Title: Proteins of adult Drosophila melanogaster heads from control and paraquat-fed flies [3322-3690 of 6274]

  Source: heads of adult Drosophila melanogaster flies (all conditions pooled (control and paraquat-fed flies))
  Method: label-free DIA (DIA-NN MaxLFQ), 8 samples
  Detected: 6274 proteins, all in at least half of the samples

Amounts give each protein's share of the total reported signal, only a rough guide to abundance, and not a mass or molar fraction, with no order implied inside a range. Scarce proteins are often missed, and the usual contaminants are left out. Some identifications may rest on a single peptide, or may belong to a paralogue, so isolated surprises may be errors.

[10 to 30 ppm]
  Uncharacterized protein, isoform D (AAN09619)
  SD03967p (ABCG1)
  Adenosylhomocysteinase-like 2 (AhcyL2)
  Aladin (Aladin)
  ALG1, chitobiosyldiphosphodolichol beta-mannosyltransferase (Alg1)
  GDP-Man:Man(3)GlcNAc(2)-PP-Dol alpha-1,2-mannosyltransferase (Alg11)
  Alpha-Esterase-2, isoform A (alpha-Est2)
  Mannosyl-oligosaccharide alpha-1,2-mannosidase IA (alpha-Man-Ia)
  Putative RNA-binding protein Alsin2 (Alsin2)
  Ankyrin repeat and LEM domain-containing protein 2 homolog (Ankle2)
  Kinesin-like protein unc-104 (anon-15Db)
  Juvenile hormone binding protein 2, isoform E (anon-SAGE:Wang-083)
  LD38634p (anon-WO0118547.426)
  Actin-related protein 2/3 complex subunit 5 (Arpc5)
  Artemis, isoform B (Arts)
  Arginyl-tRNA--protein transferase 1 (Ate1)
  Autophagy-related protein 9 (Atg9)
  RNA polymerase II-associated factor 1 homolog (atms)
  Another transcription unit protein (Atu)
  Brahma associated protein 111kD (Bap111)
  BcDNA.GH08385 (BcDNA.GH08385)
  Small VCP interacting protein, isoform A (BcDNA:RE03722)
  Uncharacterized protein, isoform C (BcDNA:RE30346)
  FI09204p (BcDNA:RH70154)
  Solute carrier family 66 member 2 (BcDNA:SD10385)
  Beaten path IIIc, isoform A (beat-IIIc)
  Transmembrane protein 35A (BEST:CK00246)
  Uncharacterized protein, isoform C (BEST:GM10035)
  Beta-glucuronidase (betaGlu)
  Bloated tubules, isoform B (blot)
  BNIP3, isoform A (BNIP3)
  Bomanin bicipital 3, isoform A (BomBc3)
  Bub3 interacting GLEBS and zinc finger domain protein, isoform F (BuGZ)
  Regulator of MON1-CCZ1 complex (Bulli)
  Puff-specific protein Bx42 (Bx42)
  Ca[2+]-channel protein alpha[[1]] subunit T, isoform F (Ca-alpha1T)
  Carbonic anhydrase 3, isoform A (CAH3)
  Vacuolar protein sorting-associated protein 33A (car)
  E3 ubiquitin-protein ligase CBL (Cbl)
  FI23334p1 (Ccdc13)
  LD23434p (Ccdc6)
  Centaurin-gamma-1A (CenG1A)
  Crammer (cer)
  Ceramide kinase, isoform A (Cerk)
  LD36051p (CG10057)
  Uncharacterized protein, isoform C (CG1295)
  Ribosomal L1 domain-containing protein CG13096 (CG13096)
  FI01822p (CG13657)
  Centrosomal protein of 162 kDa (CG15770)
  N-acetylglucosamine-6-phosphate deacetylase (CG17065)
  Probable cytosolic Fe-S cluster assembly factor CG17683 (CG17683)
  protein-tyrosine-phosphatase (CG18479)
  WD repeat-containing protein 44 (CG31035)
  GEO02462p1 (CG31808-RC)
  Zinc finger TRAF-type-containing protein 1 homolog (CG32486)
  Coiled-coil domain-containing protein CG32809 (CG32809)
  Fatty acyl-CoA reductase (CG32919)
  Uncharacterized protein, isoform E (CG42286)
  Uncharacterized protein, isoform A (CG42683)
  Uncharacterized protein CG4951 (CG4951)
  Transmembrane protein 104 homolog (CG5262)
  Uncharacterized protein, isoform G (CG5741)
  PITH domain-containing protein CG6153 (CG6153)
  Probable ribosome production factor 1 (CG6712)
  Ribosome biogenesis protein WDR12 homolog (CG6724)
  PHAF1 protein CG7083 (CG7083)
  GEO02273p1 (CG8810)
  Protein BCCIP homolog (CG9286)
  Peptidase S1 domain-containing protein (CG9645)
  Insulin receptor substrate 1 (chico)
  Transcription factor Clamp (Clamp)
  Chloride channel protein (ClC-b)
  Cln7, isoform A (Cln7)
  Ubiquinone biosynthesis protein COQ4 homolog, mitochondrial (Coq4)
  Cuticular protein 47Ef, isoform C (Cpr47Ef)
  Cuticular protein 78Cb, isoform A (Cpr78Cb)
  Cleavage and polyadenylation specificity factor subunit 1 (Cpsf160)
  Uncharacterized protein, isoform D (CT15971)
  NAD(+) kinase (CT19307)
  Ctr9, isoform A (Ctr9)
  Cullin homolog 1 (Cul1)
  Probable cytochrome P450 28c1 (Cyp28c1)
  Probable cytochrome P450 4ac2 (Cyp4ac2)
  Cytochrome P450 4d2 (Cyp4d2)
  Probable cytochrome P450 6d4 (Cyp6d4)
  Probable cytochrome P450 9h1 (Cyp9h1)
  2',5'-phosphodiesterase 12 (d3635)
  Dodecenoyl-CoA delta-isomerase (Dci)
  Decima, isoform D (dcma)
  Dynein light chain Tctex-type (Dlc90F)
  Uncharacterized protein, isoform K (Dmel\CG10508)
  RE36666p (Dmel\CG1092)
  LD11139p (Dmel\CG11069)
  RING-type E3 ubiquitin transferase (Dmel\CG11414)
  GM02445p (Dmel\CG11679)
  RE18169p (Dmel\CG12576)
  RE23632p (Dmel\CG12746)
  Arrestin_C domain-containing protein (Dmel\CG14696)
  Thiamine diphosphokinase (Dmel\CG14721)
  Lysozyme (Dmel\CG14823)
  GEO12024p1 (Dmel\CG15019)
  2-arachidonoylglycerol hydrolase ABHD12 (Dmel\CG15111)
  Uncharacterized protein, isoform C (Dmel\CG15803)
  FI05221p (Dmel\CG15814)
  FI18259p1 (Dmel\CG15890)
  Metallophos domain-containing protein (Dmel\CG16717)
  RE41485p (Dmel\CG17032)
  calcium/calmodulin-dependent protein kinase (Dmel\CG17698)
  BcDNA.GH03377 (Dmel\CG17712)
  Uncharacterized protein, isoform A (Dmel\CG18858)
  LD39455p (Dmel\CG1951)
  RE26969p (Dmel\CG1998)
  RE24176p (Dmel\CG2201)
  PHD and RING finger domain-containing protein 1 (Dmel\CG2926)
  CHK domain-containing protein (Dmel\CG31098)
  RH42690p (Dmel\CG3198)
  GH08043p (Dmel\CG3223)
  MIP16756p (Dmel\CG33125)
  HDC05827 (Dmel\CG34228)
  CLIP domain-containing serine protease (Dmel\CG3505)
  LD24968p (Dmel\CG3847)
  GH25683p (Dmel\CG4239)
  Uncharacterized protein, isoform A (Dmel\CG45089)
  LD46272p (Dmel\CG4617)
  Uncharacterized protein, isoform E (Dmel\CG4678)
  Transcriptional regulatory protein (Dmel\CG4957)
  FI18012p1 (Dmel\CG4984)
  GEO08987p1 (Dmel\CG5323)
  RH13835p (Dmel\CG5746)
  Uncharacterized protein, isoform D (Dmel\CG6282)
  GH25653p (Dmel\CG6340)
  Replication termination factor 2 (Dmel\CG6443)
  RE03989p (Dmel\CG6830)
  Uncharacterized protein, isoform B (Dmel\CG6972)
  Uncharacterized protein, isoform A (Dmel\CG7115)
  LD12115p (Dmel\CG7289)
  Uncharacterized protein, isoform B (Dmel\CG7420)
  Uncharacterized protein, isoform B (Dmel\CG7737)
  LD37279p (Dmel\CG8032)
  GH14121p (Dmel\CG8043)
  Cytidine deaminase (Dmel\CG8360)
  LD33793p (Dmel\CG8379)
  lysozyme (Dmel\CG8492)
  LD11307p (Dmel\CG8545)
  Uncharacterized protein (Dmel\CG8607)
  RE14504p (Dmel\CG8646)
  10-formyltetrahydrofolate dehydrogenase (Dmel\CG8665)
  CG9135 protein (Dmel\CG9135)
  Uncharacterized protein, isoform F (Dmel\CG9449)
  FI21220p1 (Dmel\CG9646)
  RE31520p (Dmel\CG9667)
  2-(3-amino-3-carboxypropyl)histidine synthase subunit 2 (Dph2)
  Defective proboscis extension response 21 (dpr21)
  Defective proboscis extension response 7, isoform F (dpr7)
  Defective proboscis extension response 8, isoform A (dpr8)
  FACT complex subunit spt16 (dre4)
  Segment polarity protein dishevelled (dsh)
  Nucleosome-remodeling factor subunit NURF301 (E(bx))
  Engulfment ABC transporter in the ovary, isoform B (Eato)
  LD18126p (EG:171D11.2)
  Histone-lysine N-methyltransferase eggless (egg)
  eIF-2B GDP-GTP exchange factor subunit epsilon (eIF2Bepsilon)
  Eukaryotic translation initiation factor 6 (eIF6)
  Elongator complex protein 4 (Elp4)
  Emei (emei)
  DNA-binding protein Ewg (ewg)
  Focal adhesion kinase, isoform D (Fak)
  FI01459p (Fam114A)
  F-spondin (fat-spondin)
  RNA polymerase II subunit A C-terminal domain phosphatase (Fcp1)
  Protein farnesyltransferase subunit beta (Fntb)
  Tubulin gamma-1 chain (gammaTub23C)
  TBC1 domain family member 13 (GAPsec)
  Serine/threonine-protein kinase Genghis Khan (gek)
  Golgi-localized, gamma-adaptin ear containing, ARF binding protein (Gga)
  Uncharacterized protein, isoform A (gh06087)
  Galactosylgalactosylxylosylprotein 3-beta-glucuronosyltransferase I (GlcAT-I)
  Galactosylgalactosylxylosylprotein 3-beta-glucuronosyltransferase S (GlcAT-S)
  Glucose dehydrogenase [FAD, quinone] (Gld)
  Glycine N-methyltransferase (Gnmt)
  Golgi SNAP receptor complex member 1 (Gos28)
  Gp150, isoform D (Gp150)
  Trafficking protein particle complex subunit 11 (gry)
  Glutathione S transferase D10, isoform A (GstD10)
  Glutathione S transferase D9, isoform A (GstD9)
  Palmitoyltransferase Hip14 (Hip14)
  FI23914p1 (HIPP1)
  Protein held out wings (how)
  Hpr1 (Hpr1)
  Heat shock protein 22 (Hsp22)
  Hyrax (hyx)
  Inhibitor-2, isoform B (I-2)
  Insulator binding factor 2 (Ibf2)
  GH23156p (ICA69)
  Isoleucyl-tRNA synthetase (IleRS-m)
  Integrator complex subunit 3 (IntS3)
  FI21420p1 (Iqsec)
  Protein javelin (jv)
  E3 ubiquitin-protein transferase MAEA (Kaz)
  Kekkon 5, isoform A (kek5)
  Probable serine hydrolase (kraken)
  Krishah, isoform B (kri)
  Protein BUD31 homolog (l(1)10Bb)
  Signal sequence receptor subunit alpha (l(1)G0320)
  Cytochrome c oxidase assembly protein COX16 homolog, mitochondrial (l(3)neo43)
  La ribonucleoprotein domain family member 7 (Larp7)
  Lysosomal enzyme receptor protein, isoform E (Lerp)
  Protein Loquacious (loqs)
  Lysyl oxidase-like 2 (Loxl2)
  HL01030p (Lpt)
  LDL receptor related protein 4, isoform B (Lrp4)
  U6 snRNA-associated Sm-like protein LSm3 (LSm3)
  Myoblast city, isoform B (mbc)
  Protein MBD-R2 (MBD-R2)
  Multiple C2 and transmembrane domain-containing protein (Mctp)
  Mekk1, isoform B (Mekk1)
  Misexpression suppressor of ras 3, isoform B (MESR3)
  Putative inorganic phosphate cotransporter (MFS14)
  Major facilitator superfamily transporter 3 (MFS3)
  Trafficking kinesin-binding protein milt (milt)
  Mitochondrial magnesium exporter 1 (MME1)
  Serine/threonine-protein kinase minibrain (mnb)
  Large ribosomal subunit protein uL1m (mRpL1)
  GM03767p (mRpL12)
  Large ribosomal subunit protein bL20m (mRpL20)
  Mitochondrial ribosomal protein L3 (mRpL3)
  Large ribosomal subunit protein bL32m (mRpL32)
  39S ribosomal protein L50, mitochondrial (mRpL50)
  28S ribosomal protein S14, mitochondrial (mRpS14)
  Mitochondrial ribosomal protein S21, isoform A (mRpS21)
  GH07821p (mRpS22)
  Small ribosomal subunit protein mS25 (mRpS25)
  Multi sex combs, isoform A (mxc)
  Myosin 10A, isoform D (Myo10A)
  Myosin 95E, isoform E (Myo95E)
  Nicotinic acetylcholine receptor alpha3, isoform B (nAChRalpha3)
  Nicotinic acetylcholine receptor alpha4, isoform H (nAChRalpha4)
  Periodic tryptophan protein 1 homolog (nclb)
  Nucleoporin Ndc1 (Ndc1)
  Negative elongation factor A (Nelf-A)
  Negative elongation factor E (Nelf-E)
  Neprilysin-1 (Nep1)
  FI12805p (Nep6)
  Bifunctional lysine-specific demethylase and histidyl-hydroxylase NO66 (NO66)
  Ecto-5'-nucleotidase 2, isoform A (NT5E-2)
  Nucleoporin Nup188 (Nup188)
  Nuclear pore complex protein Nup214 (Nup214)
  Nucleoporin Nup37 (Nup37)
  Nuclear pore protein (Nup93-2)
  Octopamine receptor beta-2R (Octbeta2R)
  O-GlcNAcase (Oga)
  General vesicular transport factor p115 (p115)
  PCI domain-containing protein 2 homolog (PCID2)
  EG:80H7.2 protein (pck)
  Pou domain motif 3, isoform F (pdm3)
  Tectonin beta-propeller repeat-containing protein (Pex23)
  Probable prefoldin subunit 4 (Pfdn4)
  Polypeptide N-acetylgalactosaminyltransferase 5 (Pgant5)
  GPI inositol-deacylase (PGAP1)
  Peptidylglycine alpha-hydroxylating monooxygenase (Phm)
  LD37974p (PIG-U)
  PIH1 domain containing 1, isoform D (Pih1D1)
  Serine/threonine-protein kinase (PKD)
  Polyribonucleotide nucleotidyltransferase (PNPase)
  DNA-directed RNA polymerase subunit (Polr3A)
  Serine/threonine-protein phosphatase 4 catalytic subunit (Pp4-19C)
  Prominin-like protein (promL)
  Precursor RNA processing 3, isoform A (Prp3)
  Pre-mRNA-processing factor 31 (Prp31)
  LD24714p (Prp40)
  PRP6 homolog (Prp6)
  Pipsqueak, isoform O (psq)
  Phosphatidylinositol 3,4,5-trisphosphate 3-phosphatase and dual-specificity protein phosphatase PTEN (Pten)
  Tyrosine-protein phosphatase non-receptor type 9 (Ptpmeg2)
  Maternal protein pumilio (pum)
  Rabaptin-5-associated exchange factor for Rab5 (Rabex-5)
  Raf homolog serine/threonine-protein kinase Raf (Raf)
  Retinoblastoma family protein (Rbf)
  LD29542p (Rbsn-5)
  Replication factor C subunit 3 (RfC3)
  Replication factor C subunit 2 (Rfc37)
  Presenilins-associated rhomboid-like protein, mitochondrial (rho-7)
  Rho GTPase activating protein at 1A, isoform E (RhoGAP1A)
  Rho GTPase activating protein at 71E, isoform D (RhoGAP71E)
  Chaperone Ric-8 (ric8a)
  Guanine nucleotide exchange factor subunit Rich (Rich)
  Rab3 interacting molecule, isoform F (Rim)
  Rab11 interacting protein, isoform A (Rip11)
  Receptor mediated endocytosis 8, isoform A (Rme-8)
  Rho-associated protein kinase (Rok)
  GH11867p (Rpb7)
  Probable ribosome biogenesis protein RLP24 (RpL24-like)
  Small ribosomal subunit protein uS8B (RpS15Ab)
  Recombination repair protein 1 (Rrp1)
  RNA polymerase-associated protein Rtf1 (Rtf1)
  Putative epidermal cell surface receptor (sas)
  SET domain binding factor, isoform A (Sbf)
  Nuclear RNA export factor 1 (sbr)
  Exocyst complex component 2 (Sec5)
  UDP-glucose 6-dehydrogenase (sgl)
  Solute carrier family 25 protein Shawn (Shawn)
  Sidestep VI, isoform B (side-VI)
  GH14967p (side-VII)
  sphingosine kinase (Sk1)
  Phosphatidylinositol 4-phosphate 5-kinase type-1 sktl (sktl)
  GH19970p (SLC5A11)
  Protein slender lobes (sle)
  GEO11133p1 (SLIRP2)
  Slowpoke-binding protein (Slob)
  WD40 repeat-containing protein SMU1 (Smu1)
  LD03592p (Snap29)
  Sensory neuron membrane protein 1 (Snmp1)
  GH08712p (Snr1)
  GH19262p (SP55)
  Transcription elongation factor SPT6 (Spt6)
  Tyrosine-protein kinase Src64B (Src64B)
  Box A-binding factor (srp)
  Signal recognition particle 14 kDa protein (Srp14)
  Signal recognition particle 19 kDa protein (Srp19)
  Serine/arginine repetitive matrix protein 1 (Srrm1)
  Serendipity locus protein beta (Sry-beta)
  LD01527p (ssp3)
  Protein scarlet (st)
  GH11818p (St1)
  Stac-like, isoform J (Stacl)
  Protein suppressor of forked (su(f))
  Suppressor of variegation 2-10, isoform I (Su(var)2-10)
  Leucine-rich repeat protein soc-2 homolog (Sur-8)
  SURF1-like protein (Surf1)
  ATP-dependent RNA helicase SUV3 homolog, mitochondrial (Suv3)
  Neuropathy target esterase sws (sws)
  Syntaxin 8 (Syx8)
  TBC1 domain family member 15 (Tbc1d15-17)
  GH16847p (Tbc1d8-9)
  Tubulin-specific chaperone D (Tbcd)
  TAR DNA-binding protein 43 (TBPH)
  Probable tRNA N6-adenosine threonylcarbamoyltransferase (Tcs3)
  Teneurin-m (Ten-m)
  Transcription initiation factor IIA subunit 1 (TfIIA-L)
  General transcription factor IIF subunit 1 (TfIIFalpha)
  SD19278p (Tim23)
  FI19713p1 (Tmf)
  Transportin-3 (Tnpo-SR)
  Protein Turandot C (TotC)
  Thrombospondin, isoform A (Tsp)
  Tetraspanin (Tsp74F)
  Protein N-terminal glutamine amidohydrolase (tun)
  Tweedlebeta (Twdlbeta)
  LP07342p (TwdlT)
  SD09427p (U4-U6-60K)
  E3 ubiquitin-protein ligase UBR1 (Ubr1)
  E3 ubiquitin-protein ligase Ubr3 (Ubr3)
  Probable Ufm1-specific protease 2 (Ufsp2)
  UDP-glucuronosyltransferase (Ugt301D1)
  IP04436p (Ugt36A1)
  Uncoordinated 79, isoform C (unc79)
  Carnosine N-methyltransferase unmet (unmet)
  Regulator of nonsense transcripts 1 homolog (Upf1)
  Protein ultraspiracle (usp)
  ubiquitinyl hydrolase 1 (Usp10)
  Valyl-tRNA synthetase (ValRS-m)
  GH13542p (vap)
  FI21816p1 (Vdup1)
  LD45836p (Vps37B)
  WD repeat domain 62, isoform G (Wdr62)
  DNA repair protein complementing XP-C cells homolog (Xpc)
  Moesin/ezrin/radixin homolog 1 (yrt)
  Zinc/iron regulated transporter-related protein 102B, isoform E (Zip102B)
  Zinc finger protein ZPR1 (Zpr1)